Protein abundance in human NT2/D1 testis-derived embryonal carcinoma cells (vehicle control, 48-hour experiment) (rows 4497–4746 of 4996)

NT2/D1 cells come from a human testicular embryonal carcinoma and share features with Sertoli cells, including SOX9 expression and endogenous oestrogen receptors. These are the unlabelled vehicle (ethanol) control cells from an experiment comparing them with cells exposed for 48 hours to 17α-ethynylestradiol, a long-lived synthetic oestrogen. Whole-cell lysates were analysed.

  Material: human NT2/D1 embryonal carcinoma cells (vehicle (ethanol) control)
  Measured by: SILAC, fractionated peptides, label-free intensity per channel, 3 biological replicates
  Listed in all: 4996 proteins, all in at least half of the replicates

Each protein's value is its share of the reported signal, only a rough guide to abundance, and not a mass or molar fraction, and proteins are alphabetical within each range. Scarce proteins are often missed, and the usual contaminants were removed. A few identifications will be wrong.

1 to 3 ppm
  ADAM17 (Disintegrin and metalloproteinase domain-containing protein 17) [P78536]
  AHCYL2 (Adenosylhomocysteinase 3) [Q96HN2]
  ALMS1 (Centrosome-associated protein ALMS1) [Q8TCU4]
  ANKS1A (Ankyrin repeat and SAM domain-containing protein 1A) [Q92625]
  AP3B2 (AP-3 complex subunit beta-2) [Q13367]
  ARFGAP3 (ADP-ribosylation factor GTPase-activating protein 3) [Q9NP61]
  ARVCF (Splicing regulator ARVCF) [O00192]
  ASCC2 (Activating signal cointegrator 1 complex subunit 2) [Q9H1I8]
  ATAD2 (ATPase family AAA domain-containing protein 2) [Q6PL18]
  ATF2 (Cyclic AMP-dependent transcription factor ATF-2) [P15336]
  ATP11C (Phospholipid-transporting ATPase IG) [Q8NB49]
  ATP6V0A4 (V-type proton ATPase 116 kDa subunit a 4) [Q9HBG4]
  ATR (Serine/threonine-protein kinase ATR) [Q13535]
  AUTS2 (Autism susceptibility gene 2 protein) [Q8WXX7]
  AVEN (Cell death regulator Aven) [Q9NQS1]
  BACH1 (Transcription regulator protein BACH1) [O14867]
  BCL2L1 (Bcl-2-like protein 1) [Q07817]
  BCL9L (B-cell CLL/lymphoma 9-like protein) [Q86UU0]
  BMP7 (Bone morphogenetic protein 7) [P18075]
  BRD9 (Bromodomain-containing protein 9) [Q9H8M2]
  BRI3 (Membrane protein BRI3) [O95415]
  BUD13 (BUD13 homolog) [Q9BRD0]
  C2CD2 (C2 domain-containing protein 2) [Q9Y426]
  CASP8AP2 (CASP8-associated protein 2) [Q9UKL3]
  CCDC85C (Coiled-coil domain-containing protein 85C) [A6NKD9]
  CCDC93 (Coiled-coil domain-containing protein 93) [Q567U6]
  CCNYL1 (Cyclin-Y-like protein 1) [Q8N7R7]
  CENPQ (Centromere protein Q) [Q7L2Z9]
  CEP131 (Centrosomal protein of 131 kDa) [Q9UPN4]
  CEP44 (Centrosomal protein of 44 kDa) [Q9C0F1]
  CHMP2A (Charged multivesicular body protein 2a) [O43633]
  CHST12 (Carbohydrate sulfotransferase 12) [Q9NRB3]
  CNNM4 (Metal transporter CNNM4) [Q6P4Q7]
  COG3 (Conserved oligomeric Golgi complex subunit 3) [Q96JB2]
  COG5 (Conserved oligomeric Golgi complex subunit 5) [Q9UP83]
  COG7 (Conserved oligomeric Golgi complex subunit 7) [P83436]
  COL4A2 (Collagen alpha-2(IV) chain) [P08572]
  COMMD2 (COMM domain-containing protein 2) [Q86X83]
  CORO1A (Coronin-1A) [P31146]
  CPTP (Ceramide-1-phosphate transfer protein) [Q5TA50]
  CRADD (Death domain-containing protein CRADD) [P78560]
  CTU2 (Cytoplasmic tRNA 2-thiolation protein 2) [Q2VPK5]
  CUX1 (Protein CASP) [Q13948]
  DAAM1 (Disheveled-associated activator of morphogenesis 1) [Q9Y4D1]
  DCTN5 (Dynactin subunit 5) [Q9BTE1]
  DCX (Neuronal migration protein doublecortin) [O43602]
  DHX34 (Probable ATP-dependent RNA helicase DHX34) [Q14147]
  DHX35 (Probable ATP-dependent RNA helicase DHX35) [Q9H5Z1]
  DMAC2 (Distal membrane-arm assembly complex protein 2) [Q9NW81]
  DUS1L (tRNA-dihydrouridine(16/17) synthase [NAD(P)(+)]-like) [Q6P1R4]
  EDRF1 (Erythroid differentiation-related factor 1) [Q3B7T1]
  EFEMP1 (EGF-containing fibulin-like extracellular matrix protein 1) [Q12805]
  EIF4ENIF1 (Eukaryotic translation initiation factor 4E transporter) [Q9NRA8]
  EIF4G3 (Eukaryotic translation initiation factor 4 gamma 3) [O43432]
  EPHX2 (Bifunctional epoxide hydrolase 2) [P34913]
  ERCC5 (DNA excision repair protein ERCC-5) [P28715]
  ESS2 (Splicing factor ESS-2 homolog) [Q96DF8]
  EXOC6B (Exocyst complex component 6B) [Q9Y2D4]
  FAM133B/FAM133A (Protein FAM133B) [Q5BKY9]
  FAM177A1 (Protein FAM177A1) [Q8N128]
  FAM91A1 (Protein FAM91A1) [Q658Y4]
  FBXL19 (F-box/LRR-repeat protein 19) [Q6PCT2]
  FERMT1 (Fermitin family homolog 1) [Q9BQL6]
  FLCN (Folliculin) [Q8NFG4]
  FOXJ2 (Forkhead box protein J2) [Q9P0K8]
  FSAF1 (40S small subunit processome assembly factor 1) [Q8NDD1]
  FSCN2/EPC1 (Fascin-2) [O14926]
  GDAP2 (Ganglioside-induced differentiation-associated protein 2) [Q9NXN4]
  GGCX (Vitamin K-dependent gamma-carboxylase) [P38435]
  GOLIM4 (Golgi integral membrane protein 4) [O00461]
  GORAB (RAB6-interacting golgin) [Q5T7V8]
  GRAMD1A (Protein Aster-A) [Q96CP6]
  GSTM2 (Glutathione S-transferase Mu 2) [P28161]
  GTPBP8 (GTP-binding protein 8) [Q8N3Z3]
  GTSE1 (G2 and S phase-expressed protein 1) [Q9NYZ3]
  HIC2 (Hypermethylated in cancer 2 protein) [Q96JB3]
  HOMER1 (Homer protein homolog 1) [Q86YM7]
  ID4 (DNA-binding protein inhibitor ID-4) [P47928]
  IFRD2 (Interferon-related developmental regulator 2) [Q12894]
  IFT81 (Intraflagellar transport protein 81 homolog) [Q8WYA0]
  IMPACT (Protein IMPACT) [Q9P2X3]
  INO80C (INO80 complex subunit C) [Q6PI98]
  IQGAP3 (Ras GTPase-activating-like protein IQGAP3) [Q86VI3]
  ISG20L2 (Interferon-stimulated 20 kDa exonuclease-like 2) [Q9H9L3]
  JADE3 (Protein Jade-3) [Q92613]
  JMJD1C (Probable JmjC domain-containing histone demethylation protein 2C) [Q15652]
  KCTD5 (BTB/POZ domain-containing protein KCTD5) [Q9NXV2]
  KIF5A (Kinesin heavy chain isoform 5A) [Q12840]
  KLHL12 (Kelch-like protein 12) [Q53G59]
  KLRG2 (Killer cell lectin-like receptor subfamily G member 2) [A4D1S0]
  LAMA1 (Laminin subunit alpha-1) [P25391]
  LARP7 (La-related protein 7) [Q4G0J3]
  LMF2 (Lipase maturation factor 2) [Q9BU23]
  LPIN1 (Phosphatidate phosphatase LPIN1) [Q14693]
  LRIF1 (Ligand-dependent nuclear receptor-interacting factor 1) [Q5T3J3]
  LRSAM1 (E3 ubiquitin-protein ligase LRSAM1) [Q6UWE0]
  MAML1 (Mastermind-like protein 1) [Q92585]
  MANBA (Beta-mannosidase) [O00462]
  MAU2 (MAU2 chromatid cohesion factor homolog) [Q9Y6X3]
  MBLAC2 (Acyl-coenzyme A thioesterase MBLAC2) [Q68D91]
  MED10 (Mediator of RNA polymerase II transcription subunit 10) [Q9BTT4]
  MED12 (Mediator of RNA polymerase II transcription subunit 12) [Q93074]
  MED24 (Mediator of RNA polymerase II transcription subunit 24) [O75448]
  MED25 (Mediator of RNA polymerase II transcription subunit 25) [Q71SY5]
  MED31 (Mediator of RNA polymerase II transcription subunit 31) [Q9Y3C7]
  METTL26 (Methyltransferase-like 26) [Q96S19]
  METTL9 (Protein-L-histidine N-pros-methyltransferase) [Q9H1A3]
  MIS18BP1 (Mis18-binding protein 1) [Q6P0N0]
  MOSPD2 (Motile sperm domain-containing protein 2) [Q8NHP6]
  MSANTD2 (Myb/SANT-like DNA-binding domain-containing protein 2) [Q6P1R3]
  MVB12B (Multivesicular body subunit 12B) [Q9H7P6]
  MXRA8 (Matrix remodeling-associated protein 8) [Q9BRK3]
  MYO10 (Unconventional myosin-X) [Q9HD67]
  MYO18A (Unconventional myosin-XVIIIa) [Q92614]
  N4BP3 (NEDD4-binding protein 3) [O15049]
  NAA30 (N-alpha-acetyltransferase 30) [Q147X3]
  NCBP2AS2 (Protein NCBP2AS2) [Q69YL0]
  NEDD4L (E3 ubiquitin-protein ligase NEDD4-like) [Q96PU5]
  NEK3 (Serine/threonine-protein kinase Nek3) [P51956]
  NF1 (Neurofibromin) [P21359]
  NF2 (Merlin) [P35240]
  NFASC (Neurofascin) [O94856]
  NGLY1 (Peptide-N(4)-(N-acetyl-beta-glucosaminyl)asparagine amidase) [Q96IV0]
  NHSL3 (NHS-like protein 3) [Q9P206]
  NKAP (NF-kappa-B-activating protein) [Q8N5F7]
  NLRX1 (NLR family member X1) [Q86UT6]
  NSD3 (Histone-lysine N-methyltransferase NSD3) [Q9BZ95]
  NUS1 (Dehydrodolichyl diphosphate synthase complex subunit NUS1) [Q96E22]
  NUSAP1 (Nucleolar and spindle-associated protein 1) [Q9BXS6]
  ODR4 (Protein odr-4 homolog) [Q5SWX8]
  OGN (Mimecan) [P20774]
  ORAI1 (Calcium release-activated calcium channel protein 1) [Q96D31]
  OS9 (Protein OS-9) [Q13438]
  OSBPL10 (Oxysterol-binding protein-related protein 10) [Q9BXB5]
  OSBPL1A (Oxysterol-binding protein-related protein 1) [Q9BXW6]
  OSBPL2 (Oxysterol-binding protein-related protein 2) [Q9H1P3]
  P3H4 (Endoplasmic reticulum protein SC65) [Q92791]
  PAK1IP1 (p21-activated protein kinase-interacting protein 1) [Q9NWT1]
  PCSK9 (Proprotein convertase subtilisin/kexin type 9) [Q8NBP7]
  PHRF1 (PHD and RING finger domain-containing protein 1) [Q9P1Y6]
  PI4K2B (Phosphatidylinositol 4-kinase type 2-beta) [Q8TCG2]
  PIBF1 (Progesterone-induced-blocking factor 1) [Q8WXW3]
  PIGG (GPI ethanolamine phosphate transferase 2, catalytic subunit) [Q5H8A4]
  PIWIL2 (Piwi-like protein 2) [Q8TC59]
  PLA2G4A (Cytosolic phospholipase A2) [P47712]
  PMS2 (Mismatch repair endonuclease PMS2) [P54278]
  PODXL2 (Podocalyxin-like protein 2) [Q9NZ53]
  PPCDC (Phosphopantothenoylcysteine decarboxylase) [Q96CD2]
  PPP1R13L (RelA-associated inhibitor) [Q8WUF5]
  PPP2R3A (Serine/threonine-protein phosphatase 2A regulatory subunit B'' subunit alpha) [Q06190]
  PRAG1 (Inactive tyrosine-protein kinase PRAG1) [Q86YV5]
  PRO1933/NPHS1 (Putative uncharacterized protein PRO1933) [Q9H354]
  PROCR (Endothelial protein C receptor) [Q9UNN8]
  PRR12 (Proline-rich protein 12) [Q9ULL5]
  PTGFRN (Prostaglandin F2 receptor negative regulator) [Q9P2B2]
  PTOV1 (Prostate tumor-overexpressed gene 1 protein) [Q86YD1]
  PTPN13 (Tyrosine-protein phosphatase non-receptor type 13) [Q12923]
  PTTG2/PTTG1 (Securin-2) [Q9NZH5]
  RAB30 (Ras-related protein Rab-30) [Q15771]
  RAD1 (Cell cycle checkpoint protein RAD1) [O60671]
  RAD51 (DNA repair protein RAD51 homolog 1) [Q06609]
  RAD9A (Cell cycle checkpoint control protein RAD9A) [Q99638]
  RALGAPA1 (Ral GTPase-activating protein subunit alpha-1) [Q6GYQ0]
  RAPGEF1 (Rap guanine nucleotide exchange factor 1) [Q13905]
  RAPH1 (Ras-associated and pleckstrin homology domains-containing protein 1) [Q70E73]
  RBM45 (RNA-binding protein 45) [Q8IUH3]
  REG4 (Regenerating islet-derived protein 4) [Q9BYZ8]
  RGPD8/RGPD5 (RANBP2-like and GRIP domain-containing protein 8) [O14715]
  RINT1 (RAD50-interacting protein 1) [Q6NUQ1]
  ROR2 (Tyrosine-protein kinase transmembrane receptor ROR2) [Q01974]
  RWDD1 (RWD domain-containing protein 1) [Q9H446]
  SACS (Sacsin) [Q9NZJ4]
  SARAF (Store-operated calcium entry-associated regulatory factor) [Q96BY9]
  SARM1 (NAD(+) hydrolase SARM1) [Q6SZW1]
  SCARB2 (Lysosome membrane protein 2) [Q14108]
  SEC61A2 (Protein transport protein Sec61 subunit alpha isoform 2) [Q9H9S3]
  SENP1 (Sentrin-specific protease 1) [Q9P0U3]
  SERPING1 (Plasma protease C1 inhibitor) [P05155]
  SESN2 (Sestrin-2) [P58004]
  SHANK2 (SH3 and multiple ankyrin repeat domains protein 2) [Q9UPX8]
  SLBP (Histone RNA hairpin-binding protein) [Q14493]
  SLC12A7 (Solute carrier family 12 member 7) [Q9Y666]
  SLC17A8/LATS1/TMEM170B (Vesicular glutamate transporter 3) [Q8NDX2]
  SLC25A17 (Peroxisomal membrane protein PMP34) [O43808]
  SLC39A10 (Zinc transporter ZIP10) [Q9ULF5]
  SLC9A1 (Sodium/hydrogen exchanger 1) [P19634]
  SMG5 (Nonsense-mediated mRNA decay factor SMG5) [Q9UPR3]
  SMG9 (Nonsense-mediated mRNA decay factor SMG9) [Q9H0W8]
  SMYD2 (N-lysine methyltransferase SMYD2) [Q9NRG4]
  SNCA (Alpha-synuclein) [P37840]
  SPPL2A (Signal peptide peptidase-like 2A) [Q8TCT8]
  SPRYD4 (SPRY domain-containing protein 4) [Q8WW59]
  STARD3NL (STARD3 N-terminal-like protein) [O95772]
  STAT5B/STAT5A (Signal transducer and activator of transcription 5B) [P51692]
  STK38 (Serine/threonine-protein kinase 38) [Q15208]
  STX10 (Syntaxin-10) [O60499]
  SUCO (SUN domain-containing ossification factor) [Q9UBS9]
  SUZ12 (Polycomb protein SUZ12) [Q15022]
  SYNGR2 (Synaptogyrin-2) [O43760]
  TADA1 (Transcriptional adapter 1) [Q96BN2]
  TAF1B (TATA box-binding protein-associated factor RNA polymerase I subunit B) [Q53T94]
  TAF7 (Transcription initiation factor TFIID subunit 7) [Q15545]
  TAX1BP1 (Tax1-binding protein 1) [Q86VP1]
  TERF1 (Telomeric repeat-binding factor 1) [P54274]
  TJP3 (Tight junction protein ZO-3) [O95049]
  TMEM131 (Transmembrane protein 131) [Q92545]
  TMEM245 (Transmembrane protein 245) [Q9H330]
  TMEM68 (DGAT1/2-independent enzyme synthesizing storage lipids) [Q96MH6]
  TOP3A/KMT5A/OR7D2 (DNA topoisomerase 3-alpha) [Q13472]
  TOPBP1 (DNA topoisomerase 2-binding protein 1) [Q92547]
  TRAPPC10 (Trafficking protein particle complex subunit 10) [P48553]
  TRIM11 (E3 ubiquitin-protein ligase TRIM11) [Q96F44]
  TRIM21 (E3 ubiquitin-protein ligase TRIM21) [P19474]
  TRMU (Mitochondrial tRNA-specific 2-thiouridylase 1) [O75648]
  TSPAN9 (Tetraspanin-9) [O75954]
  TTC17 (Tetratricopeptide repeat protein 17) [Q96AE7]
  TTPAL (Alpha-tocopherol transfer protein-like) [Q9BTX7]
  TUT7 (Terminal uridylyltransferase 7) [Q5VYS8]
  TYW1 (S-adenosyl-L-methionine-dependent tRNA 4-demethylwyosine synthase TYW1) [Q9NV66]
  UBAC1 (Ubiquitin-associated domain-containing protein 1) [Q9BSL1]
  UBR1 (E3 ubiquitin-protein ligase UBR1) [Q8IWV7]
  UBXN2B (UBX domain-containing protein 2B) [Q14CS0]
  UQCC1 (Ubiquinol-cytochrome c reductase complex assembly factor 1) [Q9NVA1]
  USP32 (Ubiquitin carboxyl-terminal hydrolase 32) [Q8NFA0]
  UXT (Protein UXT) [Q9UBK9]
  VPS13A (Intermembrane lipid transfer protein VPS13A) [Q96RL7]
  VPS13C (Intermembrane lipid transfer protein VPS13C) [Q709C8]
  VPS16 (Vacuolar protein sorting-associated protein 16 homolog) [Q9H269]
  VPS39 (Vam6/Vps39-like protein) [Q96JC1]
  VPS52 (Vacuolar protein sorting-associated protein 52 homolog) [Q8N1B4]
  WBP4 (WW domain-binding protein 4) [O75554]
  WDR70 (WD repeat-containing protein 70) [Q9NW82]
  WRN (Bifunctional 3'-5' exonuclease/ATP-dependent helicase WRN) [Q14191]
  WRNIP1 (ATPase WRNIP1) [Q96S55]
  XAF1 (XIAP-associated factor 1) [Q6GPH4]
  XIAP (E3 ubiquitin-protein ligase XIAP) [P98170]
  XKRX (XK-related protein 2) [Q6PP77]
  XRCC4 (DNA repair protein XRCC4) [Q13426]
  XYLB (Xylulose kinase) [O75191]
  YAF2 (YY1-associated factor 2) [Q8IY57]
  ZBED1 (E3 SUMO-protein ligase ZBED1) [O96006]
  ZFAND6 (AN1-type zinc finger protein 6) [Q6FIF0]
  ZMYM1 (Zinc finger MYM-type protein 1) [Q5SVZ6]
  ZNF358 (Zinc finger protein 358) [Q9NW07]
  ZNF512B (Zinc finger protein 512B) [Q96KM6]
  ZNF574 (Zinc finger protein 574) [Q6ZN55]
  ZNF579 (Zinc finger protein 579) [Q8NAF0]
  ZNF608 (Zinc finger protein 608) [Q9ULD9]
  ZNF691 (Zinc finger protein 691) [Q5VV52]
  ZNHIT2 (Zinc finger HIT domain-containing protein 2) [Q9UHR6]